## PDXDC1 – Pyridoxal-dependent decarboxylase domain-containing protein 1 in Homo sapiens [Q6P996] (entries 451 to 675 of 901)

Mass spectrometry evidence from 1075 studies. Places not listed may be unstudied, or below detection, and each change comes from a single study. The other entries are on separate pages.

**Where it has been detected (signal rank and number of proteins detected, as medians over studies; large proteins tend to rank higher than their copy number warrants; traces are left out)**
• metastatic pancreatic ductal adenocarcinoma tumor [rank 2400 of 7000 (1 study)]
• SiHa cells (Homo sapiens with Human papillomavirus type 16) [rank 1800 of 3900 (1 study)]
• RPMI-8226 cells [rank 2200 of 6200 (2 studies, 2000 to 2400)]
• HGEK-16 gingival keratinocytes (Homo sapiens with Aggregatibacter aphrophilus with Aggregatibacter actinomycetemcomitans) [rank 1600 of 3300 (1 study)]
• gingival crevicular fluid (Homo sapiens with microbial community) [rank 1400 of 2500 (1 study)]
• A375 cells [rank 2200 of 6000 (12 studies, middle half 1800 to 2800)]
• 92-1 cells [rank 1500 of 2900 (1 study)]
• MEG-01 cells [rank 2400 of 7300 (2 studies, 2200 to 2700)]
• fibroblastic foci [rank 1500 of 2700 (1 study)]
• SW480 cells [rank 2400 of 6900 (7 studies, 1500 to 3600)]
• WPMY-1 cells [rank 1600 of 3100 (1 study)]
• HFF-1 cells [rank 2000 of 4700 (4 studies, 1500 to 2800)]
• HEL cells [rank 2100 of 5500 (1 study)]
• iPSC-derived astrocytes [rank 2400 of 6900 (3 studies, 1700 to 2700)]
• melanoma tumor [rank 1500 of 2700 (1 study)]
• pelvis [rank 2100 of 5400 (1 study)]
• midbrain organoids [rank 2300 of 6300 (1 study)]
• Flp-In T-REx 293 cells [rank 2600 of 8300 (1 study)]
• THP-1 macrophages (Homo sapiens with Vaccinia virus) [rank 2500 of 7200 (1 study)]
• U251 cells [rank 2100 of 5400 (3 studies, 1500 to 2200)]
• pericytes (Homo sapiens with Human immunodeficiency virus 1 with Severe acute respiratory syndrome coronavirus 2) [rank 2300 of 6500 (1 study)]
• HEK293T cells [rank 2100 of 5400 (43 studies, middle half 1700 to 2500)]
• podocytes [rank 1600 of 2900 (1 study)]
• EA.hy926 cells [rank 2600 of 7900 (2 studies, 2400 to 2800)]
• dermal lymphatic endothelial cells [rank 2000 of 4600 (1 study)]
• 293T cells [rank 2500 of 7600 (1 study)]
• iPSC-derived cardiac cells [rank 2400 of 6800 (1 study)]
• macrophages [rank 1800 of 3600 (2 studies, 900 to 2600)]
• Panc-1 cells [rank 2500 of 7200 (4 studies, 1600 to 2900)]
• skeletal muscle myotubes [rank 1700 of 3300 (1 study)]
• pericytes (Homo sapiens with Severe acute respiratory syndrome coronavirus 2) [rank 2400 of 6500 (1 study)]
• 293T cells (Homo sapiens with Severe acute respiratory syndrome coronavirus 2) [rank 2600 of 7600 (1 study)]
• DKFZ-BT40 cells [rank 2200 of 5600 (1 study)]
• MDA-MB-231 cells [rank 2200 of 5700 (22 studies, middle half 1900 to 2500)]
• urothelial tumor cells [rank 1800 of 3700 (1 study)]
• pluripotent stem cells [rank 2200 of 5600 (1 study)]
• cortical organoids [rank 2100 of 4900 (4 studies, 430 to 2800)]
• iPSC-derived neural cells [rank 2700 of 8300 (1 study)]
• HepaRG cells [rank 1400 of 2200 (1 study)]
• CaOV3 cells [rank 2100 of 5000 (1 study)]
• adrenal gland [rank 2500 of 6900 (2 studies, 2100 to 2900)]
• pheochromocytoma cells [rank 1800 of 3600 (1 study)]
• IMR-90 cells [rank 2600 of 7500 (1 study)]
• Purkinje cells [rank 1800 of 3400 (1 study)]
• D283 Med cells [rank 2900 of 9600 (1 study)]
• H1299 cells [rank 2300 of 5900 (2 studies, 2100 to 2500)]
• NCI-H838 cells [rank 1700 of 3100 (1 study)]
• bronchial epithelial cells [rank 2100 of 4600 (2 studies, 1700 to 2400)]
• HT-1080 cells [rank 2800 of 8200 (3 studies, 2700 to 3100)]
• K562 cells [rank 2400 of 6100 (21 studies, middle half 1600 to 2700)]
• HGEK-16 gingival keratinocytes (Homo sapiens with Aggregatibacter aphrophilus) [rank 1800 of 3300 (1 study)]
• A2780 cells [rank 2600 of 7300 (3 studies, 1900 to 2800)]
• Burkitt lymphoma tumor [rank 2100 of 4900 (1 study)]
• iPSC-derived astrocytes (Homo sapiens with JC polyomavirus) [rank 2700 of 7600 (1 study)]
• hepatocyte spheroids [rank 1700 of 3200 (3 studies, 1300 to 1800)]
• induced neurons [rank 2500 of 6700 (4 studies, 2200 to 4000)]
• skin organoid epidermis [rank 2600 of 7100 (1 study)]
• H4 cells [rank 2200 of 5100 (1 study)]
• Huh-7 Lunet cells [rank 1600 of 2700 (1 study)]
• adipocytes [rank 1700 of 3000 (1 study)]
• U2OS cells [rank 2500 of 6500 (14 studies, middle half 2200 to 2900)]
• SK-MEL-239 cells [rank 2200 of 4700 (1 study)]
• OV231 cells [rank 2700 of 7200 (1 study)]
• head and neck squamous cell carcinoma tumor [rank 3000 of 9200 (1 study)]
• SK-N-BE(2) cells (Homo sapiens with Human alphaherpesvirus 3) [rank 2400 of 5600 (1 study)]
• thyroid gland [rank 2000 of 4100 (2 studies, 1700 to 2400)]
• bone marrow plasma cells [rank 2000 of 3900 (1 study)]
• PEO1 cells [rank 2500 of 6300 (1 study)]
• HLE-B3 cells [rank 2200 of 4600 (1 study)]
• skull [rank 2300 of 5100 (1 study)]
• neural stem cells [rank 2900 of 8400 (2 studies, 2400 to 3400)]
• HGEK-16 gingival keratinocytes (Homo sapiens with Aggregatibacter actinomycetemcomitans) [rank 1800 of 3300 (1 study)]
• HEK293T cells (Homo sapiens with Severe acute respiratory syndrome coronavirus 2) [rank 2300 of 5200 (1 study)]
• brainstem organoids [rank 1800 of 3000 (1 study)]
• skin [rank 2200 of 4700 (5 studies, 1800 to 2500)]
• iPSC-derived cardioids [rank 2200 of 4600 (1 study)]
• H1975 cells [rank 1800 of 3000 (1 study)]
• SK-N-BE(2) cells [rank 2600 of 6600 (2 studies, 2600 to 2700)]
• Jurkat cells [rank 2700 of 6700 (12 studies, middle half 2300 to 3100)]
• HFF-1 cells (Homo sapiens with Monkeypox virus) [rank 1800 of 3000 (1 study)]
• neuroblastoma cells [rank 2000 of 3800 (1 study)]
• UPMD2 cells [rank 1800 of 3200 (1 study)]
• medulloblastoma [rank 2900 of 7700 (2 studies, 2400 to 3300)]
• Expi293F cells [rank 1900 of 3400 (1 study)]
• bladder cancer cell lines [rank 2300 of 4900 (1 study)]
• DAOY cells [rank 2500 of 5900 (2 studies, 1700 to 3400)]
• pluripotent stem cell-derived neurons [rank 2100 of 4100 (1 study)]
• T cells [rank 2200 of 4400 (3 studies, 2000 to 3200)]
• Hs 766T cells [rank 1700 of 2700 (1 study)]
• BE(2)-C cells [rank 2900 of 7400 (1 study)]
• MIA PaCa-2 cells [rank 2600 of 6100 (7 studies, 1100 to 4100)]
• DU145 cells [rank 2600 of 6200 (2 studies, 2600 to 2700)]
• OVCAR-8 cells [rank 2600 of 6000 (1 study)]
• right atrium [rank 2400 of 5200 (1 study)]
• bile duct [rank 2300 of 4600 (1 study)]
• mobilized peripheral blood CD34+ cells [rank 3100 of 8300 (1 study)]
• OCI-AML3 cells [rank 2200 of 4300 (3 studies, 2000 to 2800)]
• LGG275 astrocytoma cells [rank 2500 of 5300 (1 study)]
• placental villi [rank 1900 of 3200 (1 study)]
• RD cells [rank 3000 of 7700 (2 studies, 2800 to 3200)]
• cytotrophoblast progenitor cells [rank 1800 of 2900 (1 study)]
• AMO-1 cells [rank 2500 of 5300 (1 study)]
• iPSC-derived midbrain progenitor cells [rank 2800 of 6700 (1 study)]
• ERα-CALUX cells [rank 2400 of 4700 (1 study)]
• Huh7 xenograft tumor (Homo sapiens with Mus musculus) [rank 2300 of 4400 (1 study)]
• choroid plexus organoids [rank 2800 of 6300 (1 study)]
• cervical squamous cell carcinoma cells [rank 2800 of 6300 (1 study)]
• OVSAHO cells [rank 2500 of 5000 (1 study)]
• platelets [rank 2100 of 3500 (3 studies, 1900 to 2400)]
• urothelial tumoroids [rank 2200 of 3800 (1 study)]
• astrocytes [rank 2500 of 4800 (2 studies, 2400 to 2500)]
• iPSC-derived neurons [rank 2900 of 6600 (5 studies, 1900 to 4700)]
• H4 neuroglioma cells [rank 2100 of 3500 (1 study)]
• iPSC-derived cortical neurons [rank 2600 of 5500 (2 studies, 1900 to 3400)]
• HSC-6 cells [rank 2000 of 3200 (1 study)]
• NIH:OVCAR-3 cells [rank 2500 of 4900 (1 study)]
• hematopoietic stem cells [rank 2100 of 3500 (1 study)]
• thoracic aorta [rank 3000 of 6800 (1 study)]
• prefrontal cortex [rank 3400 of 8500 (1 study)]
• cardiac organoids [rank 2600 of 5200 (2 studies, 2100 to 3100)]
• Kasumi-1 cells [rank 2400 of 4500 (3 studies, 2000 to 2700)]
• BLM cells [rank 3200 of 7700 (1 study)]
• C3A cells [rank 2200 of 3400 (1 study)]
• craniopharyngioma [rank 2700 of 5300 (1 study)]
• NCI-H2030 cells [rank 2800 of 5600 (2 studies, 2100 to 3400)]
• OCI cells [rank 2000 of 2900 (1 study)]
• KMS-34 cells [rank 2600 of 4700 (1 study)]
• astrocytes (Homo sapiens with Severe acute respiratory syndrome coronavirus 2) [rank 2800 of 5600 (1 study)]
• BT40 cells [rank 2600 of 4600 (1 study)]
• AML cells [rank 2900 of 5800 (4 studies, 1100 to 4000)]
• brain organoids (Homo sapiens with Oropouche virus) [rank 2800 of 5200 (1 study)]
• SH-SY5Y cells [rank 3400 of 8000 (10 studies, middle half 3000 to 4300)]
• differentiated neural progenitor cells [rank 2900 of 5900 (1 study)]
• myocardium [rank 3000 of 6000 (1 study)]
• glioblastoma stem cells [rank 2200 of 3400 (1 study)]
• cardiac fibroblasts [rank 2200 of 3200 (2 studies, 1700 to 2700)]
• placental villi (Homo sapiens with Zika virus) [rank 2200 of 3200 (1 study)]
• SK-MEL-147 cells [rank 3500 of 8000 (1 study)]
• B cells [rank 2700 of 4900 (2 studies, 1900 to 3500)]
• peripheral blood leukocytes [rank 2500 of 4100 (1 study)]
• neurons [rank 3000 of 5800 (1 study)]
• CD4+ T cells [rank 3500 of 7700 (2 studies, 2500 to 4400)]
• skin tumor [rank 3200 of 6500 (1 study)]
• kidney organoids [rank 2600 of 4200 (1 study)]
• JeKo-1 cells [rank 3000 of 5500 (1 study)]
• SK-N-SH cells (Homo sapiens with Severe acute respiratory syndrome coronavirus 2) [rank 2700 of 4600 (1 study)]
• iPSC-derived midbrain dopaminergic neurons [rank 3300 of 6800 (2 studies, 3000 to 3600)]
• double-positive cells [rank 3100 of 5800 (1 study)]
• LPS141 cells [rank 3300 of 6600 (1 study)]
• astrocytes (Homo sapiens with Human immunodeficiency virus 1 with Severe acute respiratory syndrome coronavirus 2) [rank 3100 of 5600 (1 study)]
• neural progenitor cells [rank 3500 of 7300 (3 studies, 3200 to 3900)]
• peripheral blood AML blasts [rank 3000 of 5500 (1 study)]
• peripheral blood leukemia cells [rank 3100 of 5600 (3 studies, 2700 to 3200)]
• dentate gyrus [rank 2900 of 4900 (1 study)]
• telencephalic organoids [rank 3200 of 5900 (1 study)]
• MAST109 cells [rank 3900 of 8700 (1 study)]
• vertebra bone marrow [rank 3100 of 5400 (1 study)]
• tumor-associated macrophages [rank 2900 of 4700 (2 studies, 1800 to 4000)]
• blood neutrophils [rank 3000 of 4800 (2 studies, 2900 to 3100)]
• limbal epithelial stem cells [rank 2800 of 4100 (1 study)]
• SK-N-BE(2)-C cells [rank 3000 of 4700 (1 study)]
• proximal tubular epithelial cells [rank 3500 of 6400 (1 study)]
• carotid atherosclerotic plaque [rank 2900 of 4400 (1 study)]
• urinary bladder [rank 3000 of 4600 (1 study)]
• brain [rank 3400 of 5700 (2 studies, 3100 to 3600)]
• neutrophils [rank 3200 of 5000 (1 study)]
• KCNR cells [rank 4200 of 8700 (1 study)]
• HaCaT cells (Homo sapiens with Human alphaherpesvirus 1) [rank 3500 of 5800 (1 study)]
• 143B cells [rank 3100 of 4500 (1 study)]
• Mast97 cells [rank 4400 of 8700 (1 study)]
• entorhinal cortex [rank 3300 of 4800 (1 study)]
• AML blasts [rank 3600 of 5800 (2 studies, 3300 to 3800)]
• pelvis bone marrow [rank 3500 of 5500 (1 study)]
• substantia nigra [rank 3500 of 5200 (1 study)]
• left atrium [rank 3600 of 5300 (1 study)]
• white matter [rank 4200 of 6900 (1 study)]
• CD8+ CAR-T cells [rank 4000 of 6400 (1 study)]
• SEM cells [rank 4600 of 8100 (1 study)]
• memory T cells [rank 3800 of 5500 (1 study)]
• left ventricle [rank 4400 of 6700 (2 studies, 3900 to 4900)]
• N/TERT-1 keratinocytes [rank 4700 of 6900 (1 study)]
• hippocampal graft (Homo sapiens with Mus musculus) [rank 5100 of 7600 (1 study)]

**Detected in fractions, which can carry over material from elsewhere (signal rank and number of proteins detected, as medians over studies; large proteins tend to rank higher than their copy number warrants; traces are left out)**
• HEK293 cells, polysome fractions 11-20 [rank 110 of 2300 (1 study)]
• HEK293 cells, polysome fractions 9-10 [rank 200 of 2900 (1 study)]
• fibroblasts, cytosol (Homo sapiens with Murine respirovirus) [rank 560 of 5900 (1 study)]
• fibroblasts, cytosol [rank 580 of 6100 (1 study)]
• K562 cells, lysosomal insoluble fraction [rank 590 of 3600 (1 study)]
• SHEP21N cells, membranes [rank 590 of 3200 (1 study)]
• HF-TERT fibroblasts, cell surface (Homo sapiens with human cytomegalovirus) [rank 450 of 1700 (1 study)]
• P493-6 cells, membranes [rank 640 of 2700 (1 study)]
• LS1034 cells, culture medium [rank 930 of 5700 (1 study)]
• plasma cells, cell surface [rank 740 of 3500 (1 study)]
• HEK293T cells, lysosomes [rank 680 of 2600 (1 study)]
• PC-3 cells, extracellular vesicles [rank 810 of 3600 (1 study)]
• naive pluripotent stem cells, chromatin [rank 1000 of 5600 (1 study)]
• HCT116 cells, cytoplasm [rank 860 of 3200 (1 study)]
• retinal pigment epithelium, mitochondria-enriched fraction [rank 980 of 4100 (1 study)]
• HEK293 cells, cytosol [rank 940 of 3500 (1 study)]
• LNCaP cells, extracellular vesicles [rank 1100 of 3800 (1 study)]
• IMR-90 cells, insoluble fraction [rank 1500 of 7300 (1 study)]
• engineered vascular tissue, soluble extract [rank 1600 of 8100 (1 study)]
• metastatic melanoma tissue, extracellular vesicles [rank 1400 of 6000 (1 study)]
• engineered vascular tissue, ECM-enriched extract (guanidine) [rank 1800 of 7800 (1 study)]
• fibroblasts, organelles (Homo sapiens with Murine respirovirus) [rank 2000 of 6700 (1 study)]

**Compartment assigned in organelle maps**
• cytosol [U2OS cells, Flp-In 293 cells, SGBS adipocytes, SGBS preadipocytes, CFBE41o- cells, A549 cells]

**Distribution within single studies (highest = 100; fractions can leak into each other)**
• breast cancer cell lines 100, prostate cancer cell lines 99, kidney cancer cell lines 97, large intestine cancer cell lines 81, down to urinary tract cancer cells 40
• HCC70 cells 100, HCC1187 cells 99, SK-BR-3 cells 97, MCF7 cells 82, down to BT-549 cells 52
• HCC1419 cells 100, T47D cells 85, MCF7 cells 73, HCC38 cells 61, down to HCC1143 cells 33
• MDA-MB-453 cells 100, HCC2157 cells 78, SUM185PE cells 71, HCC1937 cells 64, down to BT-549 cells 44
• hepatocytes 100, liver sinusoidal endothelial cells 28, hepatic stellate cells 27, Kupffer cells 17
• HT-29 cells 100, induced pluripotent stem cells 69, RKO cells 42
• SKM-1 cells 100, ML-2 cells 97, PL-21 cells 89, SD-1 cells 86, down to Kasumi-1 cells 38
• G-361 cells 100, SK-MEL-3 cells 97, SK-MEL-1 cells 89, SH-4 cells 34, down to A375 cells 29
• NUGC cells 100, MKN cells 57, HFE cells 28
• CAL-33 cells 100, HEK293T cells 38, SK-N-AS cells 35, Jurkat cells 24
• RPE1 cells 100, HCT116 cells 90, HEK293T cells 79, U2OS cells 49
• SNU-387 cells 100, HepG2 cells 86, PLC/PRF/5 cells 81, HuH-6 cells 52, down to HLE cells 25
• MCF7 cells 100, A431 cells 55, SK-MEL-2 cells 54, NCI-H1975 cells 43, down to SK-MEL-147 cells 17
• AsPC-1 cells 100, SW1990 cells 70, Panc 10.05 cells 58, MIA PaCa-2 cells 35, down to PANC-1 cells 28
• SNU-387 cells 100, HepG2 cells 87, PLC/PRF/5 cells 82, Huh-6 cells 53, down to HLE cells 25
• NCI-H1437 cells culture medium 100, NCI-H1975 cells culture medium 50, NCI-H23 cells culture medium 12
• KURAMOCHI cells 100, SK-OV-3 cells 86, JHOC-5 cells 66, IGROV1 cells 60, down to ES-2 cells 21
• fractions of neural stem cells: cytosol 100, whole 74, nucleus 22

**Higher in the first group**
• long-term zinc treatment vs untreated — human 22Rv1 prostate cancer cells — 1.7x (n=3)
• EBV infection (2 days) vs uninfected — primary B cells isolated from human peripheral blood and cultured — 1.5x (n=3)